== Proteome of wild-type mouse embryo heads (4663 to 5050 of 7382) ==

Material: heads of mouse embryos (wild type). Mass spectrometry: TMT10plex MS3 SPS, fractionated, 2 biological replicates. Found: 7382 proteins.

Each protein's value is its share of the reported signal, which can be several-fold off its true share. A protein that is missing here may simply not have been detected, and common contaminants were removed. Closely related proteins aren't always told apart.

gene name,accession,protein name,amount (ppm)
Rab22a,P35285,Ras-related protein Rab-22A,40
Rer1,Q9CQU3,Protein RER1,40
Pole2,O54956,DNA polymerase epsilon subunit 2,40
Elmod2,Q8BGF6,ELMO domain-containing protein 2,40
Uqcr10,Q8R1I1,Cytochrome b-c1 complex subunit 9,40
Cpped1,Q8BFS6,Serine/threonine-protein phosphatase CPPED1,40
Nfs1,Q9Z1J3,Cysteine desulfurase,40
Qtrt2,B8ZXI1,Queuine tRNA-ribosyltransferase accessory subunit 2,40
Sgf29,Q9DA08,SAGA-associated factor 29,39
Gna12,P27600,Guanine nucleotide-binding protein subunit alpha-12,39
Sowahc,Q8C0J6,Ankyrin repeat domain-containing protein SOWAHC,39
Cyhr1,Q9QXA1,Cysteine and histidine-rich protein 1,39
Atp6v1g1,Q9CR51,V-type proton ATPase subunit G 1,39
Mpp7,Q8BVD5,MAGUK p55 subfamily member 7,39
Pld3,O35405,5'-3' exonuclease PLD3,39
Rab8b,P61028,Ras-related protein Rab-8B,39
Ebf2,O08792,Transcription factor COE2,39
Rhobtb3,Q9CTN4,Rho-related BTB domain-containing protein 3,39
Abca1,P41233,Phospholipid-transporting ATPase ABCA1,39
Dnajc1,Q61712,DnaJ homolog subfamily C member 1,39
Trafd1,Q3UDK1,TRAF-type zinc finger domain-containing protein 1,39
Enoph1,Q8BGB7,Enolase-phosphatase E1,39
Ece1,Q4PZA2,Endothelin-converting enzyme 1,39
Ndufaf1,Q9CWX2,"Complex I intermediate-associated protein 30, mitochondrial",39
Lancl1,O89112,Glutathione S-transferase LANCL1,39
Pdcd2,P46718,Programmed cell death protein 2,39
Pnpla6,Q3TRM4,Patatin-like phospholipase domain-containing protein 6,39
Slc16a3,P57787,Monocarboxylate transporter 4,39
Pecr,Q99MZ7,Peroxisomal trans-2-enoyl-CoA reductase,39
Smg9,Q9DB90,Nonsense-mediated mRNA decay factor SMG9,39
Klhl11,Q8CE33,Kelch-like protein 11,39
Sema4c,Q64151,Semaphorin-4C,39
Dpagt1,P42867,UDP-N-acetylglucosamine--dolichyl-phosphate N-acetylglucosaminephosphotransferase,39
Hmox1,P14901,Heme oxygenase 1,39
Snap25,P60879,Synaptosomal-associated protein 25,39
Sh3bp2,Q06649,SH3 domain-binding protein 2,39
Nipsnap3b,Q9CQE1,Protein NipSnap homolog 3B,39
Yeats2,Q3TUF7,YEATS domain-containing protein 2,39
Ufm1,P61961,Ubiquitin-fold modifier 1,39
Chd9,Q8BYH8,Chromodomain-helicase-DNA-binding protein 9,39
Mthfd2,P18155,"Bifunctional methylenetetrahydrofolate dehydrogenase/cyclohydrolase, mitochondrial",39
Bcs1l,Q9CZP5,Mitochondrial chaperone BCS1,39
Fars2,Q99M01,"Phenylalanine--tRNA ligase, mitochondrial",39
Tmem131,O70472,Transmembrane protein 131,39
Acox3,Q9EPL9,Peroxisomal acyl-coenzyme A oxidase 3,39
Map1lc3b,Q9CQV6,Microtubule-associated protein 1 light chain 3 beta,39
Rabif,Q91X96,Guanine nucleotide exchange factor MSS4,39
Trappc1,Q5NCF2,Trafficking protein particle complex subunit 1,39
Acbd5,Q5XG73,Acyl-CoA-binding domain-containing protein 5,39
Itm2a,Q61500,Integral membrane protein 2A,39
Epc1,Q8C9X6,Enhancer of polycomb homolog 1,39
Txn2,P97493,"Thioredoxin, mitochondrial",39
Haus2,Q9CQS9,HAUS augmin-like complex subunit 2,39
Rbmx2,Q8R0F5,"RNA-binding motif protein, X-linked 2",39
Camkk2,Q8C078,Calcium/calmodulin-dependent protein kinase kinase 2,39
Tmem65,Q4VAE3,Transmembrane protein 65,39
Ltv1,Q6NSQ7,Protein LTV1 homolog,39
Arnt,P53762,Aryl hydrocarbon receptor nuclear translocator,39
Trpc4ap,Q9JLV2,Short transient receptor potential channel 4-associated protein,39
Mrrf,Q9D6S7,"Ribosome-recycling factor, mitochondrial",39
Olfml3,Q8BK62,Olfactomedin-like protein 3,39
Sox11,Q7M6Y2,Transcription factor SOX-11,38
Flywch2,Q9CQE9,FLYWCH family member 2,38
Fadd,Q61160,FAS-associated death domain protein,38
Ggh,Q9Z0L8,Gamma-glutamyl hydrolase,38
Ppp2r5b,Q6PD28,Serine/threonine-protein phosphatase 2A 56 kDa regulatory subunit beta isoform,38
Ppox,P51175,Protoporphyrinogen oxidase,38
Hemk2,Q6SKR2,Methyltransferase HEMK2,38
Foxp1,P58462,Forkhead box protein P1,38
Tjap1,Q9DCD5,Tight junction-associated protein 1,38
Nsmce3,Q9CPR8,Non-structural maintenance of chromosomes element 3 homolog,38
Pnisr,A2AJT4,Arginine/serine-rich protein PNISR,38
Mrpl49,Q9CQ40,Large ribosomal subunit protein mL49,38
Tmem201,A2A8U2,Transmembrane protein 201,38
Rmnd5a,Q80YQ8,E3 ubiquitin-protein ligase RMND5A,38
Tulp3,O88413,Tubby-related protein 3,38
Isca2,Q9DCB8,"Iron-sulfur cluster assembly 2 homolog, mitochondrial",38
Dner,Q8JZM4,Delta and Notch-like epidermal growth factor-related receptor,38
Engase,Q8BX80,Cytosolic endo-beta-N-acetylglucosaminidase,38
Pcp4l1,Q6W8Q3,Purkinje cell protein 4-like protein 1,38
Tubgcp4,Q9D4F8,Gamma-tubulin complex component 4,38
Gk,Q64516,Glycerol kinase,38
Akap8l,Q9R0L7,A-kinase anchor protein 8-like,38
Pias2,Q8C5D8,E3 SUMO-protein ligase PIAS2,38
Raf1,Q99N57,RAF proto-oncogene serine/threonine-protein kinase,38
Ppp2ca,P63330,Serine/threonine-protein phosphatase 2A catalytic subunit alpha isoform,38
Cuedc2,Q9CXX9,CUE domain-containing protein 2,38
Mad2l1bp,Q9DCX1,MAD2L1-binding protein,38
Mturn,Q8CGA4,Maturin,38
Abl2,Q4JIM5,Tyrosine-protein kinase ABL2,38
Ube2q1,Q7TSS2,Ubiquitin-conjugating enzyme E2 Q1,38
Nudt2,P56380,Bis(5'-nucleosyl)-tetraphosphatase [asymmetrical],38
Coq8b,Q566J8,"Atypical kinase COQ8B, mitochondrial",38
Unc119b,Q8C4B4,Protein unc-119 homolog B,38
Pgpep1,Q9ESW8,Pyroglutamyl-peptidase 1,38
Kpna1,Q60960,Importin subunit alpha-5,38
Pbx3,O35317,Pre-B-cell leukemia transcription factor 3,38
Sumo1,P63166,Small ubiquitin-related modifier 1,38
Traf6,P70196,TNF receptor-associated factor 6,38
Mbtd1,Q6P5G3,MBT domain-containing protein 1,38
Lrrc1,Q80VQ1,Leucine-rich repeat-containing protein 1,38
Arid4a,F8VPQ2,AT-rich interactive domain-containing protein 4A,38
Nagk,Q9QZ08,N-acetyl-D-glucosamine kinase,38
Mtfr1l,Q9CWE0,Mitochondrial fission regulator 1-like,37
Unc13b,Q9Z1N9,Protein unc-13 homolog B,37
Cenpq,Q9CPQ5,Centromere protein Q,37
Tcf25,Q8R3L2,Ribosome quality control complex subunit TCF25,37
Arhgap31,A6X8Z5,Rho GTPase-activating protein 31,37
Q80WR5,Q80WR5,UPF0688 protein C1orf174 homolog,37
Sall2,Q9QX96,Sal-like protein 2,37
Dnph1,Q80VJ3,5-hydroxymethyl-dUMP N-hydrolase,37
Pex13,Q9D0K1,Peroxisomal membrane protein PEX13,37
Kdm2b,Q6P1G2,Lysine-specific demethylase 2B,37
Ppt2,O35448,Lysosomal thioesterase PPT2,37
Exosc4,Q921I9,Exosome complex component RRP41,37
Ppp2r2d,Q925E7,Serine/threonine-protein phosphatase 2A 55 kDa regulatory subunit B delta isoform,37
Eri1,Q7TMF2,3'-5' exoribonuclease 1,37
Coa7,Q921H9,Cytochrome c oxidase assembly factor 7,37
Znf629,Q6A085,Zinc finger protein 629,37
H3c2,P84228,Histone H3.2,37
Tsen34,Q8BMZ5,tRNA-splicing endonuclease subunit Sen34,37
Aftph,Q80WT5,Aftiphilin,37
Vti1b,O88384,Vesicle transport through interaction with t-SNAREs homolog 1B,37
Rce1,P57791,CAAX prenyl protease 2,37
Fam162a,Q9D6U8,Protein FAM162A,37
Riox1,Q9JJF3,Ribosomal oxygenase 1,37
Nradd,Q8CJ26,Death domain-containing membrane protein NRADD,37
Commd8,Q9CZG3,COMM domain-containing protein 8,37
Ksr1,Q61097,Kinase suppressor of Ras 1,37
Eif2ak3,Q9Z2B5,Eukaryotic translation initiation factor 2-alpha kinase 3,37
Rmdn1,Q9DCV4,Regulator of microtubule dynamics protein 1,37
Pcyt1b,Q811Q9,Choline-phosphate cytidylyltransferase B,37
Fermt3,Q8K1B8,Fermitin family homolog 3,37
Ncaph2,Q8BSP2,Condensin-2 complex subunit H2,37
Dlg4,Q62108,Disks large homolog 4,37
Borcs5,Q9D920,BLOC-1-related complex subunit 5,37
Trip4,Q9QXN3,Activating signal cointegrator 1,37
Senp1,P59110,Sentrin-specific protease 1,37
Lipa,Q9Z0M5,Lysosomal acid lipase/cholesteryl ester hydrolase,37
Wdr4,Q9EP82,tRNA (guanine-N(7)-)-methyltransferase non-catalytic subunit WDR4,37
Ptdss1,Q99LH2,Phosphatidylserine synthase 1,37
Uri1,Q3TLD5,Unconventional prefoldin RPB5 interactor,37
Trim25,Q61510,E3 ubiquitin/ISG15 ligase TRIM25,37
Trmt11,Q9CWH5,tRNA (guanine(10)-N(2))-methyltransferase TRMT11,37
Taf6l,Q8R2K4,TAF6-like RNA polymerase II p300/CBP-associated factor-associated factor 65 kDa subunit 6L,37
Tmem35a,Q9D328,Novel acetylcholine receptor chaperone,37
Tex30,Q3TUU5,Testis-expressed protein 30,37
Trip10,Q8CJ53,Cdc42-interacting protein 4,37
Ptov1,Q91VU8,Prostate tumor-overexpressed gene 1 protein homolog,37
Atn1,O35126,Atrophin-1,37
Glcci1,Q8K3I9,Glucocorticoid-induced transcript 1 protein,37
Dhrs13,Q5SS80,Dehydrogenase/reductase SDR family member 13,37
Tada1,Q99LM9,Transcriptional adapter 1,37
Lrrc42,Q8R2U7,Leucine-rich repeat-containing protein 42,37
Tbp,P29037,TATA-box-binding protein,37
Psmg1,Q9JK23,Proteasome assembly chaperone 1,37
Dnaja3,Q99M87,"DnaJ homolog subfamily A member 3, mitochondrial",37
Lrrc8c,Q8R502,Volume-regulated anion channel subunit LRRC8C,37
Rab4b,Q91ZR1,Ras-related protein Rab-4B,37
Fmnl3,Q6ZPF4,Formin-like protein 3,37
Arap1,Q4LDD4,"Arf-GAP with Rho-GAP domain, ANK repeat and PH domain-containing protein 1",37
Magi3,Q9EQJ9,"Membrane-associated guanylate kinase, WW and PDZ domain-containing protein 3",37
Nenf,Q9CQ45,Neudesin,37
Gprasp3,Q6PB60,G protein-coupled receptor associated sorting protein 3,37
Nlgn2,Q69ZK9,Neuroligin-2,37
Ramac,Q9CQY2,RNA guanine-N7 methyltransferase activating subunit,37
Arhgef10l,A2AWP8,Rho guanine nucleotide exchange factor 10-like protein,37
Atp9a,O70228,Probable phospholipid-transporting ATPase IIA,37
Sclt1,G5E861,Sodium channel and clathrin linker 1,37
Ascc2,Q91WR3,Activating signal cointegrator 1 complex subunit 2,37
Aldh1b1,Q9CZS1,"Aldehyde dehydrogenase X, mitochondrial",36
Parl,Q5XJY4,"Presenilin-associated rhomboid-like protein, mitochondrial",36
Stx6,Q9JKK1,Syntaxin-6,36
Ranbp9,P69566,Ran-binding protein 9,36
Txnip,Q8BG60,Thioredoxin-interacting protein,36
Kyat1,Q8BTY1,Kynurenine--oxoglutarate transaminase 1,36
Sgip1,Q8VD37,SH3-containing GRB2-like protein 3-interacting protein 1,36
Ddx59,Q9DBN9,Probable ATP-dependent RNA helicase DDX59,36
Ahcyl2,Q68FL4,Putative adenosylhomocysteinase 3,36
Pmm2,Q9Z2M7,Phosphomannomutase 2,36
Arhgap29,Q8CGF1,Rho GTPase-activating protein 29,36
Lsg1,Q3UM18,Large subunit GTPase 1 homolog,36
Kbtbd4,Q8R179,Kelch repeat and BTB domain-containing protein 4,36
Ctnnd2,O35927,Catenin delta-2,36
Zer1,Q80ZJ6,Protein zer-1 homolog,36
S100a13,P97352,Protein S100-A13,36
Rufy1,Q8BIJ7,RUN and FYVE domain-containing protein 1,36
Ubl3,Q9Z2M6,Ubiquitin-like protein 3,36
Nfyb,P63139,Nuclear transcription factor Y subunit beta,36
Dennd2a,Q8C4S8,DENN domain-containing protein 2A,36
Mbip,Q99LQ1,MAP3K12-binding inhibitory protein 1,36
Pmvk,Q9D1G2,Phosphomevalonate kinase,36
Tssc4,Q9JHE7,U5 small nuclear ribonucleoprotein TSSC4,36
Paip2b,Q91W45,Polyadenylate-binding protein-interacting protein 2B,36
Vkorc1l1,Q6TEK5,Vitamin K epoxide reductase complex subunit 1-like protein 1,36
Ggcx,Q9QYC7,Vitamin K-dependent gamma-carboxylase,36
Chp1,P61022,Calcineurin B homologous protein 1,36
H2ac25,Q8BFU2,Histone H2A type 3,36
Itm2c,Q91VK4,Integral membrane protein 2C,36
Q9D937,Q9D937,Uncharacterized protein C11orf98 homolog,36
Arhgap10,Q6Y5D8,Rho GTPase-activating protein 10,36
Mrpl27,Q99N92,Large ribosomal subunit protein bL27m,36
Hook2,Q7TMK6,Protein Hook homolog 2,36
Als2,Q920R0,Alsin,36
Traf4,Q61382,TNF receptor-associated factor 4,36
Anxa8,O35640,Annexin A8,36
Eif2ak2,Q03963,"Interferon-induced, double-stranded RNA-activated protein kinase",36
Ankib1,Q6ZPS6,Ankyrin repeat and IBR domain-containing protein 1,36
Trerf1,Q8BXJ2,Transcriptional-regulating factor 1,36
Ift122,Q6NWV3,Intraflagellar transport protein 122 homolog,36
Pter,Q60866,N-acetyltaurine hydrolase,36
C2cd5,Q7TPS5,C2 domain-containing protein 5,36
Tefm,Q5SSK3,"Transcription elongation factor, mitochondrial",36
Polr1c,P52432,DNA-directed RNA polymerases I and III subunit RPAC1,36
Tbc1d10a,P58802,TBC1 domain family member 10A,36
Arid5b,Q8BM75,AT-rich interactive domain-containing protein 5B,36
Znf148,Q61624,Zinc finger protein 148,36
Mta3,Q924K8,Metastasis-associated protein MTA3,36
Mpzl1,Q3TEW6,Myelin protein zero-like protein 1,36
Sntb2,Q61235,Beta-2-syntrophin,36
Cbll1,Q9JIY2,E3 ubiquitin-protein ligase Hakai,36
Kdm6b,Q5NCY0,Lysine-specific demethylase 6B,36
Q3UE31,Q3UE31,Uncharacterized protein KIAA0930 homolog,36
Znf536,Q8K083,Zinc finger protein 536,36
Selenoo,Q9DBC0,"Protein adenylyltransferase SelO, mitochondrial",36
Ska1,Q9CPV1,SKA complex subunit 1,36
Marchf5,Q3KNM2,E3 ubiquitin-protein ligase MARCHF5,36
Ndufs6,P52503,"NADH dehydrogenase [ubiquinone] iron-sulfur protein 6, mitochondrial",36
Ercc4,Q9QZD4,DNA repair endonuclease XPF,35
Galt,Q03249,Galactose-1-phosphate uridylyltransferase,35
Zbtb33,Q8BN78,Transcriptional regulator Kaiso,35
Eps8,Q08509,Epidermal growth factor receptor kinase substrate 8,35
Nudcd2,Q9CQ48,NudC domain-containing protein 2,35
Gyg1,Q9R062,Glycogenin-1,35
Mblac1,Q8BWY4,Metallo-beta-lactamase domain-containing protein 1,35
Pank1,Q8K4K6,Pantothenate kinase 1,35
Ptprm,P28828,Receptor-type tyrosine-protein phosphatase mu,35
Ighg1,P01869,"Ig gamma-1 chain C region, membrane-bound form",35
Dhcr7,O88455,7-dehydrocholesterol reductase,35
Ndufv3,Q8BK30,"NADH dehydrogenase [ubiquinone] flavoprotein 3, mitochondrial",35
Pdp1,Q3UV70,"[Pyruvate dehydrogenase [acetyl-transferring]]-phosphatase 1, mitochondrial",35
Comtd1,Q8BIG7,Catechol O-methyltransferase domain-containing protein 1,35
Tram1,Q91V04,Translocating chain-associated membrane protein 1,35
Adcy6,Q01341,Adenylate cyclase type 6,35
S100a10,P08207,Protein S100-A10,35
Rbms1,Q91W59,"RNA-binding motif, single-stranded-interacting protein 1",35
Unc5c,O08747,Netrin receptor UNC5C,35
Nhlrc3,Q8CCH2,NHL repeat-containing protein 3,35
Txndc17,Q9CQM5,Thioredoxin domain-containing protein 17,35
Capg,P24452,Macrophage-capping protein,35
Ube2d1,P61080,Ubiquitin-conjugating enzyme E2 D1,35
Fhip1b,Q3U2I3,FHF complex subunit HOOK-interacting protein 1B,35
Astn1,Q61137,Astrotactin-1,35
Mttp,O08601,Microsomal triglyceride transfer protein large subunit,35
Atp8a1,P70704,Phospholipid-transporting ATPase IA,35
Sfmbt1,Q9JMD1,Scm-like with four MBT domains protein 1,35
Rlig1,Q8BHN7,RNA ligase 1,35
Gbe1,Q9D6Y9,"1,4-alpha-glucan-branching enzyme",35
Tyw1,Q8BJM7,S-adenosyl-L-methionine-dependent tRNA 4-demethylwyosine synthase TYW1,35
Fam20b,Q8VCS3,Glycosaminoglycan xylosylkinase,35
Urgcp,Q5NCI0,Up-regulator of cell proliferation,35
Dhcr24,Q8VCH6,Delta(24)-sterol reductase,35
Ccdc85c,E9Q6B2,Coiled-coil domain-containing protein 85C,35
Fmo1,P50285,Flavin-containing monooxygenase 1,35
Mrps26,Q80ZS3,Small ribosomal subunit protein mS26,35
Mettl17,Q3U2U7,"Ribosome assembly protein METTL17, mitochondrial",35
Cgnl1,Q6AW69,Cingulin-like protein 1,35
Syn3,Q8JZP2,Synapsin-3,35
Cd200,O54901,OX-2 membrane glycoprotein,35
Inhca,Q9DBD0,Inhibitor of carbonic anhydrase,35
Stx4,P70452,Syntaxin-4,35
Trim36,Q80WG7,E3 ubiquitin-protein ligase Trim36,35
Phf10,Q9D8M7,PHD finger protein 10,35
Dpp7,Q9ET22,Dipeptidyl peptidase 2,35
Acsf3,Q3URE1,"Malonate--CoA ligase ACSF3, mitochondrial",35
Spryd4,Q91WK1,SPRY domain-containing protein 4,35
Sgtb,Q8VD33,Small glutamine-rich tetratricopeptide repeat-containing protein beta,35
Mgat2,Q921V5,"Alpha-1,6-mannosyl-glycoprotein 2-beta-N-acetylglucosaminyltransferase",35
Slc30a9,Q5IRJ6,"Proton-coupled zinc antiporter SLC30A9, mitochondrial",35
Bles03,Q8VD62,UPF0696 protein C11orf68 homolog,35
Bcap29,Q61334,B-cell receptor-associated protein 29,35
Tmem30a,Q8VEK0,Cell cycle control protein 50A,34
Yipf5,Q9EQQ2,Protein YIPF5,34
Tnks,Q6PFX9,Poly [ADP-ribose] polymerase tankyrase-1,34
Lamtor3,O88653,Ragulator complex protein LAMTOR3,34
Atg16l1,Q8C0J2,Autophagy-related protein 16-1,34
Txnrd2,Q9JLT4,"Thioredoxin reductase 2, mitochondrial",34
Cep78,Q6IRU7,Centrosomal protein of 78 kDa,34
Mrps34,Q9JIK9,Small ribosomal subunit protein mS34,34
Sypl1,O09117,Synaptophysin-like protein 1,34
Irs1,P35569,Insulin receptor substrate 1,34
Cdh1,P09803,Cadherin-1,34
Clk3,O35492,Dual specificity protein kinase CLK3,34
Ephb1,Q8CBF3,Ephrin type-B receptor 1,34
Tsc22d3,Q9Z2S7,TSC22 domain family protein 3,34
Gmpr,Q9DCZ1,GMP reductase 1,34
Mthfs,Q9D110,5-formyltetrahydrofolate cyclo-ligase,34
Uevld,Q3U1V6,Ubiquitin-conjugating enzyme E2 variant 3,34
Fam210b,Q9D8B6,"Protein FAM210B, mitochondrial",34
Shq1,Q7TMX5,Protein SHQ1 homolog,34
Yipf4,Q8C407,Protein YIPF4,34
Oxnad1,Q8VE38,Oxidoreductase NAD-binding domain-containing protein 1,34
Ociad1,Q9CRD0,OCIA domain-containing protein 1,34
Sp2,Q9D2H6,Transcription factor Sp2,34
Parp2,O88554,Poly [ADP-ribose] polymerase 2,34
Mrpl33,Q9CQP0,Large ribosomal subunit protein bL33m,34
Ltbp3,Q61810,Latent-transforming growth factor beta-binding protein 3,34
Cdh3,P10287,Cadherin-3,34
Taf1,Q80UV9,Transcription initiation factor TFIID subunit 1,34
Gas1,Q01721,Growth arrest-specific protein 1,34
Pde1b,Q01065,"Dual specificity calcium/calmodulin-dependent 3',5'-cyclic nucleotide phosphodiesterase 1B",34
Snrnp27,Q8K194,U4/U6.U5 small nuclear ribonucleoprotein 27 kDa protein,34
Naa16,Q9DBB4,"N-alpha-acetyltransferase 16, NatA auxiliary subunit",34
Dnah17,Q69Z23,Dynein axonemal heavy chain 17,34
Bcl2l1,Q64373,Bcl-2-like protein 1,34
Mmrn1,B2RPV6,Multimerin-1,34
Ube2r2,Q6ZWZ2,Ubiquitin-conjugating enzyme E2 R2,34
Nectin2,P32507,Nectin-2,34
C1d,O35473,Nuclear nucleic acid-binding protein C1D,34
Nol4l,Q6DIB4,Nucleolar protein 4-like,34
Atg3,Q9CPX6,Ubiquitin-like-conjugating enzyme ATG3,34
Znf22,Q9ERU3,Zinc finger protein 22,34
Tcp11l1,Q8BTG3,T-complex protein 11-like protein 1,34
Fgfr3,Q61851,Fibroblast growth factor receptor 3,34
Kbtbd11,Q8BNW9,Kelch repeat and BTB domain-containing protein 11,34
Stat5b,P42232,Signal transducer and activator of transcription 5B,34
Cryba2,Q9JJV1,Beta-crystallin A2,34
Gna11,P21278,Guanine nucleotide-binding protein subunit alpha-11,34
Grk6,O70293,G protein-coupled receptor kinase 6,34
Atp5mf,P56135,"ATP synthase F(0) complex subunit f, mitochondrial",33
Cryge,Q03740,Gamma-crystallin E,33
Pcolce,Q61398,Procollagen C-endopeptidase enhancer 1,33
Cst3,P21460,Cystatin-C,33
Imp4,Q8VHZ7,U3 small nucleolar ribonucleoprotein protein IMP4,33
Nfasc,Q810U3,Neurofascin,33
Cenpx,Q8C4X1,Centromere protein X,33
Mylk,Q6PDN3,"Myosin light chain kinase, smooth muscle",33
Etnk1,Q9D4V0,Ethanolamine kinase 1,33
Gm2a,Q60648,Ganglioside GM2 activator,33
Snip1,Q8BIZ6,Smad nuclear-interacting protein 1,33
Trmu,Q9DAT5,Mitochondrial tRNA-specific 2-thiouridylase 1,33
Lin7c,O88952,Protein lin-7 homolog C,33
Dpy19l4,A2AJQ3,Probable C-mannosyltransferase DPY19L4,33
Aqp1,Q02013,Aquaporin-1,33
Ambp,Q07456,Protein AMBP,33
Aurkb,O70126,Aurora kinase B,33
Adnp2,Q8CHC8,Activity-dependent neuroprotector homeobox protein 2,33
Brsk2,Q69Z98,Serine/threonine-protein kinase BRSK2,33
Plcb1,Q9Z1B3,"1-phosphatidylinositol 4,5-bisphosphate phosphodiesterase beta-1",33
Daxx,O35613,Death domain-associated protein 6,33
Mboat7,Q8CHK3,Membrane-bound acylglycerophosphatidylinositol O-acyltransferase MBOAT7,33
Mnd1,Q8K396,Meiotic nuclear division protein 1 homolog,33
Snca,O55042,Alpha-synuclein,33
Rpp40,Q8R1F9,Ribonuclease P protein subunit p40,33
Cadm4,Q8R464,Cell adhesion molecule 4,33
Hexa,P29416,Beta-hexosaminidase subunit alpha,33
Mthfd2l,D3YZG8,"Bifunctional methylenetetrahydrofolate dehydrogenase/cyclohydrolase 2, mitochondrial",33
Gulp1,Q8K2A1,PTB domain-containing engulfment adapter protein 1,33
Emilin3,P59900,EMILIN-3,33
Sdcbp,O08992,Syntenin-1,33
Cenpv,Q9CXS4,Centromere protein V,33
Ssh2,Q5SW75,Protein phosphatase Slingshot homolog 2,33
Ldb1,P70662,LIM domain-binding protein 1,33
Ect2,Q07139,Protein ECT2,33
Nopchap1,Q9CX66,NOP protein chaperone 1,33
Sash1,P59808,SAM and SH3 domain-containing protein 1,33
Man2a2,Q8BRK9,Alpha-mannosidase 2x,33
Atf7,Q8R0S1,Cyclic AMP-dependent transcription factor ATF-7,33
Mrpl4,Q9DCU6,Large ribosomal subunit protein uL4m,33
Ermp1,Q3UVK0,Endoplasmic reticulum metallopeptidase 1,33
Vps37c,Q8R105,Vacuolar protein sorting-associated protein 37C,33
Tada3,Q8R0L9,Transcriptional adapter 3,33
Pdzd11,Q9CZG9,PDZ domain-containing protein 11,33
Dph1,Q5NCQ5,2-(3-amino-3-carboxypropyl)histidine synthase subunit 1,33
Prorsd1,Q9D820,Prolyl-tRNA synthetase associated domain-containing protein 1,33
Anxa11,P97384,Annexin A11,33
Sh3pxd2a,O89032,SH3 and PX domain-containing protein 2A,33
Gtf3c6,Q9D8P7,General transcription factor 3C polypeptide 6,33
Actr5,Q80US4,Actin-related protein 5,33
Prmt8,Q6PAK3,Protein arginine N-methyltransferase 8,33
Selenom,Q8VHC3,Selenoprotein M,33
Spout1,Q3UHX9,28S rRNA (uridine-N(3))-methyltransferase,33
Gabbr1,Q9WV18,Gamma-aminobutyric acid type B receptor subunit 1,33
Ythdf1,P59326,YTH domain-containing family protein 1,33
Aplp2,Q06335,Amyloid beta precursor like protein 2,33
Zfyve19,Q9DAZ9,Abscission/NoCut checkpoint regulator,33
Rbm34,Q8C5L7,RNA-binding protein 34,33
Alg1,Q921Q3,Chitobiosyldiphosphodolichol beta-mannosyltransferase,33